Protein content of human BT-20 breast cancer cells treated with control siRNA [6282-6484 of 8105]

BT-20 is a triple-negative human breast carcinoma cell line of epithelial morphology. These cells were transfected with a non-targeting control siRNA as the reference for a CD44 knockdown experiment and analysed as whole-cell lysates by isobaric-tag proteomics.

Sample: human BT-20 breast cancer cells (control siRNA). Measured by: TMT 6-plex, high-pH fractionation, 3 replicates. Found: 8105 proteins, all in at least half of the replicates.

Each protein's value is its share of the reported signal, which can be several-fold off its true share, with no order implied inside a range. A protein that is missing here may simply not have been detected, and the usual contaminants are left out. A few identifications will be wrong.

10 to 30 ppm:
• ABHD3 – Phospholipase ABHD3
• ACVR1 – Activin receptor type-1
• ADCK5 – Uncharacterized aarF domain-containing protein kinase 5
• AK6 – Adenylate kinase isoenzyme 6
• AKT3 – RAC-gamma serine/threonine-protein kinase
• ALG3 – Dol-P-Man:Man(5)GlcNAc(2)-PP-Dol alpha-1,3-mannosyltransferase
• ALKBH3 – Alpha-ketoglutarate-dependent dioxygenase alkB homolog 3
• AMZ2 – Archaemetzincin-2
• APPBP2 – Amyloid protein-binding protein 2
• ARHGAP39 – Rho GTPase-activating protein 39
• ARK2N – Protein ARK2N
• ARVCF – Splicing regulator ARVCF
• ASPM – Abnormal spindle-like microcephaly-associated protein
• ATAD5 – ATPase family AAA domain-containing protein 5
• BAK1 – Bcl-2 homologous antagonist/killer
• BARD1 – BRCA1-associated RING domain protein 1
• BNIP2 – BCL2/adenovirus E1B 19 kDa protein-interacting protein 2
• BOD1 – Biorientation of chromosomes in cell division protein 1
• BTBD8 – BTB/POZ domain-containing protein 8
• C5orf24 – UPF0461 protein C5orf24
• CABLES2 – CDK5 and ABL1 enzyme substrate 2
• CACUL1 – CDK2-associated and cullin domain-containing protein 1
• CADM4 – Cell adhesion molecule 4
• CAV2 – Caveolin-2
• CCDC59 – Thyroid transcription factor 1-associated protein 26
• CCM2 – Cerebral cavernous malformations 2 protein
• CCSAP – Centriole, cilia and spindle-associated protein
• CD22 – B-cell receptor CD22
• CD274 – Programmed cell death 1 ligand 1
• CENPT – Centromere protein T
• CLCN5 – H(+)/Cl(-) exchange transporter 5
• CLDN7 – Claudin-7
• CLIP2 – CAP-Gly domain-containing linker protein 2
• CLOCK – Circadian locomoter output cycles protein kaput
• COA5 – Cytochrome c oxidase assembly factor 5
• COL5A1 – Collagen alpha-1(V) chain
• COMMD1 – COMM domain-containing protein 1
• COMMD5 – COMM domain-containing protein 5
• COMMD7 – COMM domain-containing protein 7
• CTDNEP1 – CTD nuclear envelope phosphatase 1
• CTSS – Cathepsin S
• CUEDC1 – CUE domain-containing protein 1
• DCTN6 – Dynactin subunit 6
• DENND1A – DENN domain-containing protein 1A
• DOCK11 – Dedicator of cytokinesis protein 11
• DPM3 – Dolichol-phosphate mannosyltransferase subunit 3
• DSTYK – Dual serine/threonine and tyrosine protein kinase
• DTX2 – Probable E3 ubiquitin-protein ligase DTX2
• DYM – Dymeclin
• E9PI62 – Mitochondrial GTPase 1
• ECE2 – Endothelin-converting enzyme 2
• ENTPD6 – Ectonucleoside triphosphate diphosphohydrolase 6
• F8A1 – 40-kDa huntingtin-associated protein
• FAM195B – HCG1818442, isoform CRA_a
• FAM8A1 – Protein FAM8A1
• FBXO30 – F-box only protein 30
• FBXO5 – F-box only protein 5
• FBXW8 – F-box/WD repeat-containing protein 8
• FER – Tyrosine-protein kinase Fer
• FITM2 – Acyl-coenzyme A diphosphatase FITM2
• FLNC – Filamin-C
• FNIP1 – Folliculin-interacting protein 1
• FOXK2 – Forkhead box protein K2
• FRMD4B – FERM domain-containing protein 4B
• FXYD3 – FXYD domain-containing ion transport regulator 3
• GIGYF1 – GRB10-interacting GYF protein 1
• GRTP1 – Growth hormone-regulated TBC protein 1
• GSTCD – Glutathione S-transferase C-terminal domain-containing protein
• H7C469 – Cathepsin D
• HABP2 – Factor VII-activating protease
• HERPUD1 – Homocysteine-responsive endoplasmic reticulum-resident ubiquitin-like domain member 1 protein
• HLA-DRA – HLA class II histocompatibility antigen, DR alpha chain
• HPS6 – BLOC-2 complex member HPS6
• IFFO2 – Intermediate filament family orphan 2
• IFT52 – Intraflagellar transport protein 52 homolog
• IL18 – Interleukin-18
• INSR – Insulin receptor
• INTS6L – Integrator complex subunit 6-like
• IQCB1 – IQ calmodulin-binding motif-containing protein 1
• JPH1 – Junctophilin-1
• KANSL1 – KAT8 regulatory NSL complex subunit 1
• KATNAL1 – Katanin p60 ATPase-containing subunit A-like 1
• KCNAB2 – Voltage-gated potassium channel subunit beta-2
• KDM3A – Lysine-specific demethylase 3A
• KHDC4 – KH homology domain-containing protein 4
• LATS1 – Serine/threonine-protein kinase LATS1
• LIPA – Lysosomal acid lipase/cholesteryl ester hydrolase
• LRP10 – Low-density lipoprotein receptor-related protein 10
• MAP3K11 – Mitogen-activated protein kinase kinase kinase 11
• MB21D2 – Nucleotidyltransferase MB21D2
• MBP – Myelin basic protein
• MEGF9 – Multiple epidermal growth factor-like domains protein 9
• METTL1 – tRNA (guanine-N(7)-)-methyltransferase
• METTL15 – 12S rRNA N(4)-cytidine methyltransferase METTL15
• MIEF2 – Mitochondrial dynamics protein MID49
• MLF1 – Myeloid leukemia factor 1
• MRPL23 – Large ribosomal subunit protein uL23m
• MSL3 – MSL complex subunit 3
• NAB2 – NGFI-A-binding protein 2
• NDUFAF6 – NADH dehydrogenase (ubiquinone) complex I, assembly factor 6
• NDUFB4 – NADH dehydrogenase [ubiquinone] 1 beta subcomplex subunit 4
• NMT2 – Glycylpeptide N-tetradecanoyltransferase
• NOL12 – Nucleolar protein 12
• NR2C2AP – Nuclear receptor 2C2-associated protein
• NRBF2 – Nuclear receptor-binding factor 2
• NRIP1 – Nuclear receptor-interacting protein 1
• NT5E – 5'-nucleotidase
• NTAN1 – Protein N-terminal asparagine amidohydrolase
• OSBP2 – Oxysterol-binding protein 2
• OSBPL6 – Oxysterol-binding protein-related protein 6
• PACS2 – Phosphofurin acidic cluster sorting protein 2
• PAM – Peptidyl-glycine alpha-amidating monooxygenase
• PCGF2 – Polycomb group RING finger protein 2
• PCGF3 – Polycomb group RING finger protein 3
• PCGF6 – Polycomb group RING finger protein 6
• PDZD2 – PDZ domain-containing protein 2
• PEDS1 – Plasmanylethanolamine desaturase 1
• PEX7 – Peroxisomal targeting signal 2 receptor
• PGGT1B – Geranylgeranyl transferase type-1 subunit beta
• PHLDA3 – Pleckstrin homology-like domain family A member 3
• PHLPP2 – PH domain leucine-rich repeat-containing protein phosphatase 2
• PITX1 – Pituitary homeobox 1
• PJA1 – E3 ubiquitin-protein ligase Praja-1
• PKD2 – Polycystin-2
• PKN3 – Serine/threonine-protein kinase N3
• PLCB4 – 1-phosphatidylinositol 4,5-bisphosphate phosphodiesterase beta-4
• PLEKHS1 – Pleckstrin homology domain-containing family S member 1
• POLR3F – DNA-directed RNA polymerase III subunit RPC6
• POMGNT2 – Protein O-linked-mannose beta-1,4-N-acetylglucosaminyltransferase 2
• PPP2R3C – Serine/threonine-protein phosphatase 2A regulatory subunit B'' subunit gamma
• PRELID3B – PRELI domain containing protein 3B
• PROCR – Endothelial protein C receptor
• RAC2 – Ras-related C3 botulinum toxin substrate 2
• RAD1 – Cell cycle checkpoint protein RAD1
• RAD17 – Cell cycle checkpoint protein RAD17
• RALGPS2 – Ras-specific guanine nucleotide-releasing factor RalGPS2
• RAP1GAP – Rap1 GTPase-activating protein 1
• RASSF1 – Ras association domain-containing protein 1
• RBFA – Putative ribosome-binding factor A, mitochondrial
• RHOF – Rho-related GTP-binding protein RhoF
• RIC1 – Guanine nucleotide exchange factor subunit RIC1
• RIOK2 – Serine/threonine-protein kinase RIO2
• RIPK1 – Receptor-interacting serine/threonine-protein kinase 1
• RNF216 – E3 ubiquitin-protein ligase RNF216
• RNF5 – E3 ubiquitin-protein ligase RNF5
• RPUSD3 – Mitochondrial mRNA pseudouridine synthase RPUSD3
• RUFY3 – Protein RUFY3
• SAT2 – Thialysine N-epsilon-acetyltransferase
• SCAP – Sterol regulatory element-binding protein cleavage-activating protein
• SCLY – Selenocysteine lyase
• SEC22A – Vesicle-trafficking protein SEC22a
• SEPHS2 – Selenide, water dikinase 2
• SEPSECS – O-phosphoseryl-tRNA(Sec) selenium transferase
• SEPW1 – Selenoprotein W
• SETD5 – SET domain-containing protein 5
• SHOC2 – Leucine-rich repeat protein SHOC-2
• SKA2 – Spindle and kinetochore-associated protein 2
• SKIL – Ski-like protein
• SLC20A2 – Sodium-dependent phosphate transporter 2
• SLC25A18 – Mitochondrial glutamate carrier 2
• SMYD4 – Protein-lysine N-methyltransferase SMYD4
• SNRNP27 – U4/U6.U5 small nuclear ribonucleoprotein 27 kDa protein
• SNX11 – Sorting nexin-11
• SOS2 – Son of sevenless homolog 2
• SP2 – Transcription factor Sp2
• SPHK2 – Sphingosine kinase 2
• STK11 – Serine/threonine-protein kinase STK11
• SUMF1 – Formylglycine-generating enzyme
• SUMO3 – Small ubiquitin-related modifier 3
• SUPT4H1 – Transcription elongation factor SPT4
• SVIP – Small VCP/p97-interacting protein
• TAF10 – Transcription initiation factor TFIID subunit 10
• TAF5 – Transcription initiation factor TFIID subunit 5
• TANGO6 – Transport and Golgi organization protein 6 homolog
• TENT2 – Poly(A) RNA polymerase GLD2
• TGFB1 – Transforming growth factor beta-1 proprotein
• THAP11 – THAP domain-containing protein 11
• THTPA – Thiamine-triphosphatase
• TIPIN – TIMELESS-interacting protein
• TMC6 – Transmembrane channel-like protein 6
• TMEM104 – Transmembrane protein 104
• TMPRSS13 – Transmembrane protease serine 13
• TMPRSS4 – Transmembrane protease serine 4
• TNFAIP1 – BTB/POZ domain-containing adapter for CUL3-mediated RhoA degradation protein 2
• TPP1 – Tripeptidyl-peptidase 1
• TRAF3IP1 – TRAF3-interacting protein 1
• TTC12 – Tetratricopeptide repeat protein 12
• TTC21B – Tetratricopeptide repeat protein 21B
• TTLL5 – Tubulin polyglutamylase TTLL5
• TTPAL – Alpha-tocopherol transfer protein-like
• TUBGCP4 – Gamma-tubulin complex component 4
• TXNDC15 – Thioredoxin domain-containing protein 15
• UGCG – Ceramide glucosyltransferase
• UPF3A – Regulator of nonsense transcripts 3A
• WWTR1 – WW domain-containing transcription regulator protein 1
• YIPF1 – Protein YIPF1
• ZBTB10 – Zinc finger and BTB domain-containing protein 10
• ZBTB9 – Zinc finger and BTB domain-containing protein 9
• ZFP36L2 – mRNA decay activator protein ZFP36L2
• ZNF22 – Zinc finger protein 22
• ZNF277 – Zinc finger protein 277
• ZNF616 – Zinc finger protein 616
• ZNF8 – Zinc finger protein 8